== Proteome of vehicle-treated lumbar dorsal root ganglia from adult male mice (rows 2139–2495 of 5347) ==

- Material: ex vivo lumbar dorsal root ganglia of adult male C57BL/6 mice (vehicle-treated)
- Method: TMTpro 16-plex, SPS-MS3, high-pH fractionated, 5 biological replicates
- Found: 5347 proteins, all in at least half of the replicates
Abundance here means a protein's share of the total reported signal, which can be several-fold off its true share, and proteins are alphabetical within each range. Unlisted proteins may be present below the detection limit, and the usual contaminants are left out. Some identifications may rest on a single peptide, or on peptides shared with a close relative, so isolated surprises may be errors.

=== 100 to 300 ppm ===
gene	accession	protein_name
Aamdc	Q8R0P4	Mth938 domain-containing protein
Abcb7	Q61102	Iron-sulfur clusters transporter ABCB7, mitochondrial
Acad10	Q8K370	Acyl-CoA dehydrogenase family member 10
Acad8	Q9D7B6	Isobutyryl-CoA dehydrogenase, mitochondrial
Ampd3	O08739	AMP deaminase 3
Ankrd46	Q8BTZ5	Ankyrin repeat domain-containing protein 46
Anxa1	P10107	Annexin A1
Bckdhb	Q6P3A8	2-oxoisovalerate dehydrogenase subunit beta, mitochondrial
Btf3	Q64152	Transcription factor BTF3
Cirbp	P60824	Cold-inducible RNA-binding protein
Clcn2	Q9R0A1	Chloride channel protein 2
Clcn6	O35454	H(+)/Cl(-) exchange transporter 6
Cops6	O88545	COP9 signalosome complex subunit 6
Cst3	P21460	Cystatin-C
Cygb	Q9CX80	Cytoglobin
Ddrgk1	Q80WW9	DDRGK domain-containing protein 1
Denr	Q9CQJ6	Density-regulated protein
Eepd1	Q3TGW2	Endonuclease/exonuclease/phosphatase family domain-containing protein 1
Emc4	Q9CZX9	ER membrane protein complex subunit 4
F3	P20352	Tissue factor
Fkbp2	P45878	Peptidyl-prolyl cis-trans isomerase FKBP2
Fundc2	Q9D6K8	FUN14 domain-containing protein 2
Fxyd7	P59648	FXYD domain-containing ion transport regulator 7
Gcat	O88986	2-amino-3-ketobutyrate coenzyme A ligase, mitochondrial
Gdpd1	Q9CRY7	Lysophospholipase D GDPD1
Gm2a	Q60648	Ganglioside GM2 activator
Gnai3	Q9DC51	Guanine nucleotide-binding protein G(i) subunit alpha-3
Gpt2	Q8BGT5	Alanine aminotransferase 2
Gusb	P12265	Beta-glucuronidase
H2-D1	P01899	H-2 class I histocompatibility antigen, D-B alpha chain
Hspb8	Q9JK92	Heat shock protein beta-8
Lasp1	Q61792	LIM and SH3 domain protein 1
Lgi1	Q9JIA1	Leucine-rich glioma-inactivated protein 1
Magi3	Q9EQJ9	Membrane-associated guanylate kinase, WW and PDZ domain-containing protein 3
Mrpl11	Q9CQF0	Large ribosomal subunit protein uL11m
Mrps27	Q8BK72	Small ribosomal subunit protein mS27
Myoz2	Q9JJW5	Myozenin-2
Nt5c3a	Q9D020	Cytosolic 5'-nucleotidase 3A
Nudt12	Q9DCN1	NAD-capped RNA hydrolase NUDT12
P2rx7	Q9Z1M0	P2X purinoceptor 7
Papss1	Q60967	Bifunctional 3'-phosphoadenosine 5'-phosphosulfate synthase 1
Parp1	P11103	Poly [ADP-ribose] polymerase 1
Pls1	Q3V0K9	Plastin-1
Ptdss2	Q9Z1X2	Phosphatidylserine synthase 2
Rangap1	P46061	Ran GTPase-activating protein 1
Rcc1	Q8VE37	Regulator of chromosome condensation
Septin4	P28661	Septin-4
Snx7	Q9CY18	Sorting nexin-7
Spock2	Q9ER58	Testican-2
Srm	Q64674	Spermidine synthase
Trim3	Q9R1R2	Tripartite motif-containing protein 3
Ttl	P38585	Tubulin--tyrosine ligase
Ubqln1	Q8R317	Ubiquilin-1
Ubxn1	Q922Y1	UBX domain-containing protein 1
Vamp1	Q62442	Vesicle-associated membrane protein 1
Zfr	O88532	Zinc finger RNA-binding protein

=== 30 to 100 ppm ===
symbol	accession	description
Abca8a	Q8K442	ABC-type organic anion transporter ABCA8A
Abcg2	Q7TMS5	Broad substrate specificity ATP-binding cassette transporter ABCG2
Abr	Q5SSL4	Active breakpoint cluster region-related protein
Acot2	Q9QYR9	Acyl-coenzyme A thioesterase 2, mitochondrial
Acp2	P24638	Lysosomal acid phosphatase
Acss2	Q9QXG4	Acetyl-coenzyme A synthetase, cytoplasmic
Actr3b	Q641P0	Actin-related protein 3B
Adam11	Q9R1V4	Disintegrin and metalloproteinase domain-containing protein 11
Adam17	Q9Z0F8	Disintegrin and metalloproteinase domain-containing protein 17
Adgrg1	Q8K209	Adhesion G-protein coupled receptor G1
Adrm1	Q9JKV1	Proteasomal ubiquitin receptor ADRM1
Ak1	Q9R0Y5	Adenylate kinase isoenzyme 1
Ak5	Q920P5	Adenylate kinase isoenzyme 5
Aldh18a1	Q9Z110	Delta-1-pyrroline-5-carboxylate synthase
Aldh4a1	Q8CHT0	Delta-1-pyrroline-5-carboxylate dehydrogenase, mitochondrial
Alg1	Q921Q3	Chitobiosyldiphosphodolichol beta-mannosyltransferase
Als2	Q920R0	Alsin
Ankh	Q9JHZ2	Mineralization regulator ANKH
Anxa11	P97384	Annexin A11
Ap3b1	Q9Z1T1	AP-3 complex subunit beta-1
Aqp4	P55088	Aquaporin-4
Arfgef1	G3X9K3	Brefeldin A-inhibited guanine nucleotide-exchange protein 1
Arhgap19	Q8BRH3	Rho GTPase-activating protein 19
Arhgef1	Q61210	Rho guanine nucleotide exchange factor 1
Arhgef7	Q9ES28	Rho guanine nucleotide exchange factor 7
Arl2	Q9D0J4	ADP-ribosylation factor-like protein 2
Armc1	Q9D7A8	Armadillo repeat-containing protein 1
Armc8	Q9DBR3	Armadillo repeat-containing protein 8
Armh3	Q6PD19	Armadillo-like helical domain-containing protein 3
Asns	Q61024	Asparagine synthetase [glutamine-hydrolyzing]
Aspn	Q99MQ4	Asporin
Ass1	P16460	Argininosuccinate synthase
Atg5	Q99J83	Autophagy protein 5
Atl2	Q6PA06	Atlastin-2
B2m	P01887	Beta-2-microglobulin
Bag1	Q60739	BAG family molecular chaperone regulator 1
Baz1b	Q9Z277	Tyrosine-protein kinase BAZ1B
Bicd2	Q921C5	Protein bicaudal D homolog 2
Birc6	O88738	Dual E2 ubiquitin-conjugating enzyme/E3 ubiquitin-protein ligase BIRC6
Bola2	Q8BGS2	BolA-like protein 2
Borcs5	Q9D920	BLOC-1-related complex subunit 5
Brk1	Q91VR8	Protein BRICK1
Brsk2	Q69Z98	Serine/threonine-protein kinase BRSK2
Btf3l4	Q9CQH7	Transcription factor BTF3 homolog 4
Cbr3	Q8K354	Carbonyl reductase [NADPH] 3
Ccdc22	Q9JIG7	Coiled-coil domain-containing protein 22
Ccdc6	D3YZP9	Coiled-coil domain-containing protein 6
Ccdc93	Q7TQK5	Coiled-coil domain-containing protein 93
Cdh2	P15116	Cadherin-2
Cdipt	Q8VDP6	CDP-diacylglycerol--inositol 3-phosphatidyltransferase
Cetn2	Q9R1K9	Centrin-2
Cfl2	P45591	Cofilin-2
Chga	P26339	Chromogranin-A
Clint1	Q99KN9	Clathrin interactor 1
Clu	Q06890	Clusterin
Coa7	Q921H9	Cytochrome c oxidase assembly factor 7
Cog3	Q8CI04	Conserved oligomeric Golgi complex subunit 3
Cog4	Q8R1U1	Conserved oligomeric Golgi complex subunit 4
Cog5	Q8C0L8	Conserved oligomeric Golgi complex subunit 5
Cops5	O35864	COP9 signalosome complex subunit 5
Coq5	Q9CXI0	2-methoxy-6-polyprenyl-1,4-benzoquinol methylase, mitochondrial
Coro1b	Q9WUM3	Coronin-1B
Cpeb2	Q812E0	Cytoplasmic polyadenylation element-binding protein 2
Cplx2	P84086	Complexin-2
Cpsf3	Q9QXK7	Cleavage and polyadenylation specificity factor subunit 3
Cryl1	Q99KP3	Lambda-crystallin homolog
Csnk1a1	Q8BK63	Casein kinase I isoform alpha
Csnk1g3	Q8C4X2	Casein kinase I isoform gamma-3
Csnk2b	P67871	Casein kinase II subunit beta
Csrp2	P97314	Cysteine and glycine-rich protein 2
Cstf3	Q99LI7	Cleavage stimulation factor subunit 3
Ctsz	Q9WUU7	Cathepsin Z
Cttnbp2nl	Q99LJ0	CTTNBP2 N-terminal-like protein
Cyp51a1	Q8K0C4	Lanosterol 14-alpha demethylase
Czib	Q8BHG2	CXXC motif containing zinc binding protein
Dazap1	Q9JII5	DAZ-associated protein 1
Dclk2	Q6PGN3	Serine/threonine-protein kinase DCLK2
Dguok	Q9QX60	Deoxyguanosine kinase, mitochondrial
Dmtn	Q9WV69	Dematin
Dnajb14	Q149L6	DnaJ homolog subfamily B member 14
Dnajc6	Q80TZ3	Auxilin
Dock10	Q8BZN6	Dedicator of cytokinesis protein 10
Dynll2	Q9D0M5	Dynein light chain 2, cytoplasmic
Echdc1	Q9D9V3	Ethylmalonyl-CoA decarboxylase
Edil3	O35474	EGF-like repeat and discoidin I-like domain-containing protein 3
Eif3g	Q9Z1D1	Eukaryotic translation initiation factor 3 subunit G
Elavl2	Q60899	ELAV-like protein 2
Emc2	Q9CRD2	ER membrane protein complex subunit 2
Eml2	Q7TNG5	Echinoderm microtubule-associated protein-like 2
Enpep	P16406	Glutamyl aminopeptidase
Eogt	Q8BYW9	EGF domain-specific O-linked N-acetylglucosamine transferase
Epb41l1	Q9Z2H5	Band 4.1-like protein 1
Erh	P84089	Enhancer of rudimentary homolog
Erlin1	Q91X78	Erlin-1
Exoc1	Q8R3S6	Exocyst complex component 1
Fabp7	P51880	Fatty acid-binding protein, brain
Fam234a	Q8C0Z1	Protein FAM234A
Fbxl20	Q9CZV8	F-box/LRR-repeat protein 20
Fgb	Q8K0E8	Fibrinogen beta chain
Fkbp3	Q62446	Peptidyl-prolyl cis-trans isomerase FKBP3
Fkbp5	Q64378	Peptidyl-prolyl cis-trans isomerase FKBP5
Fkbp7	O54998	Peptidyl-prolyl cis-trans isomerase FKBP7
Fkbp9	Q9Z247	Peptidyl-prolyl cis-trans isomerase FKBP9
Fn3krp	Q8K274	Ketosamine-3-kinase
Fntb	Q8K2I1	Protein farnesyltransferase subunit beta
Fry	E9Q8I9	Protein furry homolog
Gabarap	Q9DCD6	Gamma-aminobutyric acid receptor-associated protein
Gabarapl2	P60521	Gamma-aminobutyric acid receptor-associated protein-like 2
Galnt5	Q8C102	Polypeptide N-acetylgalactosaminyltransferase 5
Gbp2	Q9Z0E6	Guanylate-binding protein 2
Gfap	P03995	Glial fibrillary acidic protein
Ggh	Q9Z0L8	Gamma-glutamyl hydrolase
Ggps1	Q9WTN0	Geranylgeranyl pyrophosphate synthase
Gnpat	P98192	Dihydroxyacetone phosphate acyltransferase
Golph3	Q9CRA5	Golgi phosphoprotein 3
Gpx1	P11352	Glutathione peroxidase 1
Hapln1	Q9QUP5	Hyaluronan and proteoglycan link protein 1
Hars2	Q99KK9	Histidine--tRNA ligase, mitochondrial
Hcn1	O88704	Potassium/sodium hyperpolarization-activated cyclic nucleotide-gated channel 1
Hid1	Q8R1F6	Protein HID1
Hnrnpf	Q9Z2X1	Heterogeneous nuclear ribonucleoprotein F
Hsd17b8	P50171	(3R)-3-hydroxyacyl-CoA dehydrogenase
Htatsf1	Q8BGC0	17S U2 SnRNP complex component HTATSF1
Ikbip	Q9DBZ1	Inhibitor of nuclear factor kappa-B kinase-interacting protein
Impdh2	P24547	Inosine-5'-monophosphate dehydrogenase 2
Irgm1	Q60766	Immunity-related GTPase family M protein 1
Isca1	Q9D924	Iron-sulfur cluster assembly 1 homolog, mitochondrial
Itgb5	O70309	Integrin beta-5
Itih1	Q61702	Inter-alpha-trypsin inhibitor heavy chain H1
Jakmip1	Q8BVL9	Janus kinase and microtubule-interacting protein 1
Khdrbs1	Q60749	KH domain-containing, RNA-binding, signal transduction-associated protein 1
Kiaa0319l	Q8K135	Dyslexia-associated protein KIAA0319-like protein
Kpna1	Q60960	Importin subunit alpha-5
Larp4	Q8BWW4	La-related protein 4
Lclat1	Q3UN02	Lysocardiolipin acyltransferase 1
Letmd1	Q924L1	LETM1 domain-containing protein 1
Lgals3	P16110	Galectin-3
Lpcat3	Q91V01	Lysophospholipid acyltransferase 5
Lpin1	Q91ZP3	Phosphatidate phosphatase LPIN1
Lpp	Q8BFW7	Lipoma-preferred partner homolog
Luzp1	Q8R4U7	Leucine zipper protein 1
Lyrm4	Q8K215	LYR motif-containing protein 4
Magoh	P61327	Protein mago nashi homolog
Map1lc3b	Q9CQV6	Microtubule-associated protein 1 light chain 3 beta
Map2k6	P70236	Dual specificity mitogen-activated protein kinase kinase 6
Mapk8ip3	Q9ESN9	C-Jun-amino-terminal kinase-interacting protein 3
Marcksl1	P28667	MARCKS-related protein
Mccc2	Q3ULD5	Methylcrotonoyl-CoA carboxylase beta chain, mitochondrial
Mgll	O35678	Monoglyceride lipase
Mlycd	Q99J39	Malonyl-CoA decarboxylase, mitochondrial
Mpi	Q924M7	Mannose-6-phosphate isomerase
Mrc2	Q64449	C-type mannose receptor 2
Mrpl37	Q921S7	Large ribosomal subunit protein mL37
Mrpl46	Q9EQI8	Large ribosomal subunit protein mL46
Mrpl49	Q9CQ40	Large ribosomal subunit protein mL49
Mrps30	Q9D0G0	Large ribosomal subunit protein mL65
Mrps9	Q9D7N3	Small ribosomal subunit protein uS9m
Mrrf	Q9D6S7	Ribosome-recycling factor, mitochondrial
mt-Nd2	P03893	NADH-ubiquinone oxidoreductase chain 2
Mt3	P28184	Metallothionein-3
Mtap	Q9CQ65	S-methyl-5'-thioadenosine phosphorylase
Mtmr7	Q9Z2C9	Phosphatidylinositol-3-phosphate phosphatase MTMR7
Mtnd4	P03911	NADH-ubiquinone oxidoreductase chain 4
Mtx1	P47802	Metaxin-1
Mylk	Q6PDN3	Myosin light chain kinase, smooth muscle
Naa10	Q9QY36	N-alpha-acetyltransferase 10
Naa50	Q6PGB6	N-alpha-acetyltransferase 50
Ncstn	P57716	Nicastrin
Ndufaf3	Q9JKL4	NADH dehydrogenase [ubiquinone] 1 alpha subcomplex assembly factor 3
Ndufaf4	Q9D1H6	NADH dehydrogenase [ubiquinone] 1 alpha subcomplex assembly factor 4
Ndufaf7	Q9CWG8	Protein arginine methyltransferase NDUFAF7, mitochondrial
Ndufb5	Q9CQH3	NADH dehydrogenase [ubiquinone] 1 beta subcomplex subunit 5, mitochondrial
Ndufv3	Q8BK30	NADH dehydrogenase [ubiquinone] flavoprotein 3, mitochondrial
Nedd8	P29595	Ubiquitin-like protein NEDD8
Ngly1	Q9JI78	Peptide-N(4)-(N-acetyl-beta-glucosaminyl)asparagine amidase
Nif3l1	Q9EQ80	NIF3-like protein 1
Nmt2	O70311	Glycylpeptide N-tetradecanoyltransferase 2
Npc2	Q9Z0J0	NPC intracellular cholesterol transporter 2
Npl	Q9DCJ9	N-acetylneuraminate lyase
Nudt2	P56380	Bis(5'-nucleosyl)-tetraphosphatase [asymmetrical]
Ociad1	Q9CRD0	OCIA domain-containing protein 1
Ociad2	Q9D8W7	OCIA domain-containing protein 2
Ogn	Q62000	Mimecan
Otud7b	B2RUR8	OTU domain-containing protein 7B
Pacsin3	Q99JB8	Protein kinase C and casein kinase II substrate protein 3
Pakap	O54931	PALM2-AKAP2 fusion protein
Pdcd5	P56812	Programmed cell death protein 5
Pex19	Q8VCI5	Peroxisomal biogenesis factor 19
Pex5l	Q8C437	PEX5-related protein
Pgm3	Q9CYR6	Phosphoacetylglucosamine mutase
Pgrmc2	Q80UU9	Membrane-associated progesterone receptor component 2
Phlda3	Q9WV95	Pleckstrin homology-like domain family A member 3
Pigs	Q6PD26	GPI-anchor transamidase component PIGS
Plod3	Q9R0E1	Multifunctional procollagen lysine hydroxylase and glycosyltransferase LH3
Plpp3	Q99JY8	Phospholipid phosphatase 3
Plrg1	Q922V4	Pleiotropic regulator 1
Plscr3	Q9JIZ9	Phospholipid scramblase 3
Plxdc2	Q9DC11	Plexin domain-containing protein 2
Plxna4	Q80UG2	Plexin-A4
Pmm1	O35621	Phosphomannomutase 1
Pofut1	Q91ZW2	GDP-fucose protein O-fucosyltransferase 1
Poglut1	Q8BYB9	Protein O-glucosyltransferase 1
Pon3	Q62087	Serum paraoxonase/lactonase 3
Ppef1	O35655	Serine/threonine-protein phosphatase with EF-hands 1
Ppm1b	P36993	Protein phosphatase 1B
Ppp6c	Q9CQR6	Serine/threonine-protein phosphatase 6 catalytic subunit
Prkag1	O54950	5'-AMP-activated protein kinase subunit gamma-1
Prkar1b	P12849	cAMP-dependent protein kinase type I-beta regulatory subunit
Prkra	Q9WTX2	Interferon-inducible double-stranded RNA-dependent protein kinase activator A
Prmt5	Q8CIG8	Protein arginine N-methyltransferase 5
Prpf6	Q91YR7	Pre-mRNA-processing factor 6
Psmb3	Q9R1P1	Proteasome subunit beta type-3
Psmd13	Q9WVJ2	26S proteasome non-ATPase regulatory subunit 13
Ptgr1	Q91YR9	Prostaglandin reductase 1
Purg	Q8R4E6	Purine-rich element-binding protein gamma
Pycr3	Q9DCC4	Pyrroline-5-carboxylate reductase 3
Rab39b	Q8BHC1	Ras-related protein Rab-39B
Rab5c	P35278	Ras-related protein Rab-5C
Ralgapa1	Q6GYP7	Ral GTPase-activating protein subunit alpha-1
Rbbp4	Q60972	Histone-binding protein RBBP4
Rell1	Q8K2J7	RELT-like protein 1
Rgs3	Q9DC04	Regulator of G-protein signaling 3
Rhag	Q9QUT0	Ammonium transporter Rh type A
Rmdn1	Q9DCV4	Regulator of microtubule dynamics protein 1
Rpa3	Q9CQ71	Replication protein A 14 kDa subunit
Rptor	Q8K4Q0	Regulatory-associated protein of mTOR
Rraga	Q80X95	Ras-related GTP-binding protein A
S100a9	P31725	Protein S100-A9
Sart1	Q9Z315	U4/U6.U5 tri-snRNP-associated protein 1
Scyl1	Q9EQC5	N-terminal kinase-like protein
Selenof	Q9ERR7	Selenoprotein F
Serhl	Q9EPB5	Serine hydrolase-like protein
Sh3gl1	Q62419	Endophilin-A2
Shtn1	Q8K2Q9	Shootin-1
Skic8	Q9ERF3	Superkiller complex protein 8
Slc14a1	Q8VHL0	Urea transporter 1
Slc25a17	O70579	Peroxisomal membrane protein PMP34
Slc38a10	Q5I012	Solute carrier family 38 member 10
Smarce1	O54941	SWI/SNF-related matrix-associated actin-dependent regulator of chromatin subfamily E member 1
Snap47	Q8R570	Synaptosomal-associated protein 47
Snapin	Q9Z266	SNARE-associated protein Snapin
Snrpa1	P57784	U2 small nuclear ribonucleoprotein A'
Snrpd3	P62320	Small nuclear ribonucleoprotein Sm D3
Snx12	O70493	Sorting nexin-12
Snx9	Q91VH2	Sorting nexin-9
Soat1	Q61263	Sterol O-acyltransferase 1
Specc1	Q5SXY1	Cytospin-B
Spryd7	Q3TFQ1	SPRY domain-containing protein 7
Sqle	P52019	Squalene monooxygenase
Sqor	Q9R112	Sulfide:quinone oxidoreductase, mitochondrial
Srgap2	Q91Z67	SLIT-ROBO Rho GTPase-activating protein 2
Srsf1	Q6PDM2	Serine/arginine-rich splicing factor 1
Stam2	O88811	Signal transducing adapter molecule 2
Stau1	Q9Z108	Double-stranded RNA-binding protein Staufen homolog 1
Stk24	Q99KH8	Serine/threonine-protein kinase 24
Strn3	Q9ERG2	Striatin-3
Stx18	Q8VDS8	Syntaxin-18
Stx4	P70452	Syntaxin-4
Stxbp5	Q8K400	Syntaxin-binding protein 5
Stxbp6	Q8R3T5	Syntaxin-binding protein 6
Sumo3	Q9Z172	Small ubiquitin-related modifier 3
Sun2	Q8BJS4	SUN domain-containing protein 2
Syt1	P46096	Synaptotagmin-1
Syt2	P46097	Synaptotagmin-2
Taok1	Q5F2E8	Serine/threonine-protein kinase TAO1
Tax1bp3	Q9DBG9	Tax1-binding protein 3
Tbc1d10b	Q8BHL3	TBC1 domain family member 10B
Tbcb	Q9D1E6	Tubulin-folding cofactor B
Tbrg4	Q91YM4	FAST kinase domain-containing protein 4
Tcerg1	Q8CGF7	Transcription elongation regulator 1
Them4	Q3UUI3	Acyl-coenzyme A thioesterase THEM4
Thumpd1	Q99J36	THUMP domain-containing protein 1
Tiprl	Q8BH58	TIP41-like protein
Tm9sf3	Q9ET30	Transmembrane 9 superfamily member 3
Tmem35a	Q9D328	Novel acetylcholine receptor chaperone
Tmem47	Q9JJG6	Transmembrane protein 47
Tmx2	Q9D710	Thioredoxin-related transmembrane protein 2
Trappc12	Q8K2L8	Trafficking protein particle complex subunit 12
Trip10	Q8CJ53	Cdc42-interacting protein 4
Tspan14	Q8QZY6	Tetraspanin-14
Tuba8	Q9JJZ2	Tubulin alpha-8 chain
Txndc12	Q9CQU0	Thioredoxin domain-containing protein 12
Txndc9	Q9CQ79	Thioredoxin domain-containing protein 9
Uba3	Q8C878	NEDD8-activating enzyme E1 catalytic subunit
Ubqln4	Q99NB8	Ubiquilin-4
Ubxn4	Q8VCH8	UBX domain-containing protein 4
Ubxn6	Q99PL6	UBX domain-containing protein 6
Uchl5	Q9WUP7	Ubiquitin carboxyl-terminal hydrolase isozyme L5
Uckl1	Q91YL3	Uridine-cytidine kinase-like 1
Ugt1a6	Q64435	UDP-glucuronosyltransferase 1A6
Vasp	P70460	Vasodilator-stimulated phosphoprotein
Vps11	Q91W86	Vacuolar protein sorting-associated protein 11 homolog
Vps13c	Q8BX70	Intermembrane lipid transfer protein VPS13C
Vps26b	Q8C0E2	Vacuolar protein sorting-associated protein 26B
Vps41	Q5KU39	Vacuolar protein sorting-associated protein 41 homolog
Vwa1	Q8R2Z5	von Willebrand factor A domain-containing protein 1
Wdr13	Q91V09	WD repeat-containing protein 13
Wdr45	Q91VM3	WD repeat domain phosphoinositide-interacting protein 4
Zbtb8os	Q505B7	Protein archease
Zc2hc1a	Q8BJH1	Zinc finger C2HC domain-containing protein 1A
Zzef1	Q5SSH7	Zinc finger ZZ-type and EF-hand domain-containing protein 1